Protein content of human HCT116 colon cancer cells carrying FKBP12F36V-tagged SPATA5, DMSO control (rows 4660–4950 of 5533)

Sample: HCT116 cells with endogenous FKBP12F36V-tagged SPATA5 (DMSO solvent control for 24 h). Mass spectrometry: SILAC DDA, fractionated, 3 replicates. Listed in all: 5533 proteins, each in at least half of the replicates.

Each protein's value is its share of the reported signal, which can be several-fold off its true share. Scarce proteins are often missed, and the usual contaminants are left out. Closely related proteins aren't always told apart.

POM121C: 3.6 ppm; C3orf38: 3.6 ppm, found in 2 of 3; MAFF: 3.6 ppm; DCTN5: 3.6 ppm; WDR45B: 3.6 ppm, found in 2 of 3; FAM177A1: 3.6 ppm; BRD3: 3.6 ppm, found in 2 of 3; GMPR: 3.6 ppm; MYADM: 3.6 ppm; PIAS2: 3.6 ppm; QPCTL: 3.5 ppm, found in 2 of 3; ATPAF2: 3.5 ppm; FASTKD5: 3.5 ppm, found in 2 of 3; STK4: 3.5 ppm, found in 2 of 3; MTRES1: 3.5 ppm; SPAG1: 3.5 ppm, found in 2 of 3; LMAN2L: 3.5 ppm; USP47: 3.5 ppm; INTS2: 3.5 ppm; SMC6: 3.5 ppm, found in 2 of 3; TSC2: 3.5 ppm; CTSL/CTSL3P: 3.5 ppm; ADAM17: 3.5 ppm; GNB1L: 3.5 ppm, found in 2 of 3; MTRR: 3.5 ppm; DNLZ: 3.5 ppm, found in 2 of 3.
SMAD3: 3.5 ppm; RDH10: 3.5 ppm; NAA16: 3.5 ppm; ZMYM3: 3.5 ppm; RECQL4: 3.5 ppm; BLOC1S1: 3.5 ppm, found in 2 of 3; CDC23: 3.5 ppm, found in 2 of 3; TMBIM6: 3.5 ppm; VARS2: 3.5 ppm, found in 2 of 3; RABAC1: 3.5 ppm, found in 2 of 3; ADPGK: 3.5 ppm, found in 2 of 3; KIF13B: 3.5 ppm; BRAP: 3.5 ppm, found in 2 of 3; PHF2: 3.5 ppm, found in 2 of 3; HS2ST1: 3.5 ppm, found in 2 of 3; UCKL1: 3.5 ppm; RAB11FIP5: 3.4 ppm, found in 2 of 3; ANAPC5: 3.4 ppm; MTRF1L: 3.4 ppm, found in 2 of 3; PLEK2: 3.4 ppm, found in 2 of 3; ERCC6: 3.4 ppm, found in 2 of 3; ZC3H7B: 3.4 ppm; SEZ6L2: 3.4 ppm, found in 2 of 3; TMEM179B: 3.4 ppm; PEX16: 3.4 ppm; KIF21A: 3.4 ppm, found in 2 of 3.
NT5DC3: 3.4 ppm, found in 2 of 3; ZCCHC17: 3.4 ppm, found in 2 of 3; MED9: 3.4 ppm; CRYL1: 3.4 ppm, found in 2 of 3; ZNF346: 3.4 ppm; LRRC58: 3.4 ppm; DHTKD1: 3.4 ppm; ARL15: 3.4 ppm; NEDD4L: 3.4 ppm, found in 2 of 3; MFN1: 3.3 ppm; RELL1: 3.3 ppm, found in 2 of 3; ACP2: 3.3 ppm; ITPR2: 3.3 ppm; GNG7: 3.3 ppm; PHLDB1: 3.3 ppm, found in 2 of 3; CISD3: 3.3 ppm; TCEAL4: 3.3 ppm; CAMSAP2: 3.3 ppm, found in 2 of 3; NCKIPSD: 3.3 ppm; MAPRE3: 3.3 ppm, found in 2 of 3; RBM5: 3.3 ppm; BCS1L: 3.3 ppm; RIPOR1: 3.3 ppm, found in 2 of 3; ARL2BP: 3.3 ppm; CLK3: 3.3 ppm, found in 2 of 3; CDCA2: 3.3 ppm.
SPG21: 3.3 ppm; RBM24/RBM38: 3.3 ppm, found in 2 of 3; TASOR2: 3.3 ppm; THAP12: 3.3 ppm; RPP14: 3.3 ppm, found in 2 of 3; NFAT5: 3.3 ppm; TIMM29: 3.3 ppm, found in 2 of 3; SLC30A9: 3.2 ppm, found in 2 of 3; DOP1B: 3.2 ppm; RSL24D1: 3.2 ppm, found in 2 of 3; TSEN54: 3.2 ppm, found in 2 of 3; FNBP4: 3.2 ppm, found in 2 of 3; RMND5A: 3.2 ppm; ZMIZ2: 3.2 ppm; HAX1: 3.2 ppm, found in 2 of 3; CASKIN2: 3.2 ppm; RBM45: 3.2 ppm; FRMD8: 3.2 ppm; PHRF1: 3.2 ppm, found in 2 of 3; SGPP1: 3.2 ppm; XPA: 3.2 ppm, found in 2 of 3; RUNX1: 3.2 ppm; VPS26B: 3.2 ppm, found in 2 of 3; OPA3: 3.2 ppm; SLC25A32: 3.2 ppm; PARG: 3.2 ppm.
UNC93B1: 3.2 ppm, found in 2 of 3; PIBF1: 3.2 ppm; PDRG1: 3.2 ppm; TRMT61A: 3.2 ppm; PARP2: 3.2 ppm; IBTK: 3.2 ppm; SMAD4: 3.2 ppm, found in 2 of 3; SNX17: 3.2 ppm; TRAPPC4: 3.2 ppm; FOXJ3: 3.1 ppm; TAPBP: 3.1 ppm, found in 2 of 3; USP33: 3.1 ppm; NUDT16L1: 3.1 ppm; SINHCAF: 3.1 ppm; RANBP10: 3.1 ppm, found in 2 of 3; CLIC5/CLIC6: 3.1 ppm; TMEM106B: 3.1 ppm, found in 2 of 3; TIPIN: 3.1 ppm, found in 2 of 3; ELOF1: 3.1 ppm; VANGL1: 3.1 ppm; MLLT1: 3.1 ppm; KANK2: 3.1 ppm, found in 2 of 3; FASTKD3: 3.1 ppm, found in 2 of 3; PGGT1B: 3.1 ppm; ATRIP: 3.1 ppm, found in 2 of 3; PATL1: 3.1 ppm.
YEATS4: 3.1 ppm; PLAUR: 3.1 ppm, found in 2 of 3; CST6: 3.1 ppm; GCC2: 3.1 ppm, found in 2 of 3; POP5: 3.1 ppm; ZNF768: 3.1 ppm, found in 2 of 3; BCAS3: 3.1 ppm; CDYL: 3 ppm; ZC3H7A: 3 ppm, found in 2 of 3; MRE11: 3 ppm, found in 2 of 3; RELB: 3 ppm; MYO15B: 3 ppm, found in 2 of 3; GIT2: 3 ppm; UAP1L1: 3 ppm; GSTT2B/GSTT2: 3 ppm, found in 2 of 3; PDE4DIP: 3 ppm; NEK7/NEK6: 3 ppm; WIPF3: 3 ppm, found in 2 of 3; ZNF7: 3 ppm, found in 2 of 3; NTHL1: 3 ppm, found in 2 of 3; FLVCR1: 3 ppm; STING1: 3 ppm; EMC3: 3 ppm; GCA: 3 ppm; ARHGAP35: 3 ppm; AMD1: 3 ppm.
TRIM2: 3 ppm; ZNF579: 3 ppm, found in 2 of 3; MAOA: 3 ppm; NEURL4: 3 ppm, found in 2 of 3; TOP3A: 3 ppm; CHKA: 3 ppm; ORC1: 3 ppm, found in 2 of 3; MTMR1: 3 ppm; UBP1: 3 ppm; LARP1B: 3 ppm, found in 2 of 3; RTN4IP1: 3 ppm, found in 2 of 3; RNF10: 3 ppm; CLCN7: 3 ppm, found in 2 of 3; ZNHIT6: 2.9 ppm; SKI: 2.9 ppm, found in 2 of 3; MARK3: 2.9 ppm; SLC17A5: 2.9 ppm, found in 2 of 3; SOS1: 2.9 ppm, found in 2 of 3; UFSP2: 2.9 ppm; POLR3E: 2.9 ppm; STARD7: 2.9 ppm; ZNF451: 2.9 ppm, found in 2 of 3; ABHD5: 2.9 ppm; POLD3: 2.9 ppm; CEBPZOS: 2.9 ppm; TAGLN: 2.9 ppm.
GPAT4: 2.9 ppm, found in 2 of 3; SEC24D: 2.9 ppm; ARFGEF1: 2.9 ppm, found in 2 of 3; SDHAF3: 2.9 ppm, found in 2 of 3; MT-ND5: 2.9 ppm, found in 2 of 3; IQSEC2: 2.9 ppm, found in 2 of 3; VPS53: 2.9 ppm; TAF1/TAF1L: 2.9 ppm; SLC35A2: 2.9 ppm, found in 2 of 3; ZNF143: 2.9 ppm; KRT20: 2.9 ppm, found in 2 of 3; STAU2: 2.9 ppm, found in 2 of 3; HAUS3: 2.9 ppm; FAM241B: 2.8 ppm; AP3M2: 2.8 ppm; NAV1: 2.8 ppm, found in 2 of 3; GALK2: 2.8 ppm; RMND1: 2.8 ppm; SAMD9: 2.8 ppm; TXNDC9: 2.8 ppm; THAP4: 2.8 ppm; TARS2: 2.8 ppm, found in 2 of 3; TAF6L: 2.8 ppm, found in 2 of 3; NUMBL: 2.8 ppm, found in 2 of 3; LPGAT1: 2.8 ppm, found in 2 of 3; ZBTB11: 2.8 ppm.
SASS6: 2.8 ppm; RBPJ: 2.8 ppm, found in 2 of 3; CREBBP: 2.8 ppm; PSMC3IP: 2.8 ppm; MED13L: 2.8 ppm; CUTA: 2.8 ppm, found in 2 of 3; SAPCD2: 2.8 ppm; JPH1: 2.8 ppm; ZNF24: 2.7 ppm, found in 2 of 3; SRCAP: 2.7 ppm; GAS6: 2.7 ppm, found in 2 of 3; NBAS: 2.7 ppm; BECN1: 2.7 ppm, found in 2 of 3; SIAE: 2.7 ppm, found in 2 of 3; EOGT: 2.7 ppm; CDIPT: 2.7 ppm; TRUB2: 2.7 ppm, found in 2 of 3; SLC33A1: 2.7 ppm; ZCCHC9: 2.7 ppm; DHRS3: 2.7 ppm, found in 2 of 3; NARS2: 2.7 ppm; IMPACT: 2.7 ppm; KDM1B: 2.7 ppm; MED10: 2.7 ppm; STK38L: 2.7 ppm; HOMER1: 2.7 ppm.
ORC5: 2.7 ppm; RINL: 2.7 ppm, found in 2 of 3; COMMD6: 2.7 ppm; NFKBIB: 2.7 ppm; TOP3B: 2.6 ppm, found in 2 of 3; NIPA1: 2.6 ppm; RIGI: 2.6 ppm, found in 2 of 3; TMEM259: 2.6 ppm; SLC30A1: 2.6 ppm, found in 2 of 3; SYVN1: 2.6 ppm, found in 2 of 3; TRIM16/TRIM16L: 2.6 ppm; COMTD1: 2.6 ppm, found in 2 of 3; ADAM9: 2.6 ppm; OSGEPL1: 2.6 ppm, found in 2 of 3; MICALL1: 2.6 ppm, found in 2 of 3; ARMC9: 2.6 ppm; GPRC5C: 2.6 ppm; LZTS2: 2.6 ppm; RABGEF1: 2.6 ppm, found in 2 of 3; CSNK1E: 2.6 ppm, found in 2 of 3; MAGED1: 2.6 ppm; EPS8L1: 2.6 ppm, found in 2 of 3; PDCL: 2.6 ppm; SEC11C: 2.6 ppm; PIGT: 2.6 ppm, found in 2 of 3; INTS10: 2.6 ppm, found in 2 of 3.
ERLEC1: 2.6 ppm; SMARCD1: 2.6 ppm; RAB33B: 2.6 ppm; REEP3: 2.6 ppm; IGFBP6: 2.6 ppm; COMP: 2.6 ppm, found in 2 of 3; RRAGA/RRAGB: 2.6 ppm, found in 2 of 3; METTL8: 2.6 ppm; TTC17: 2.6 ppm, found in 2 of 3; SOWAHC: 2.5 ppm, found in 2 of 3; TMEM126B: 2.5 ppm, found in 2 of 3; BCL9L: 2.5 ppm; LIG4: 2.5 ppm; FNBP1: 2.5 ppm, found in 2 of 3; GPATCH1: 2.5 ppm; ITPRIP: 2.5 ppm; METAP1D: 2.5 ppm, found in 2 of 3; ECT2: 2.5 ppm; DMXL2: 2.5 ppm, found in 2 of 3; ZNF320/ZNF735/ZNF506/…: 2.5 ppm; F13A1: 2.5 ppm, found in 2 of 3; TPRKB: 2.5 ppm; RNF181: 2.5 ppm; ZNHIT3: 2.5 ppm; DYRK1A: 2.5 ppm, found in 2 of 3; TMEM160: 2.5 ppm.
CLK1/CLK4: 2.5 ppm; TAF8: 2.5 ppm, found in 2 of 3; MSRA: 2.5 ppm; VSIR: 2.4 ppm; VHL: 2.4 ppm.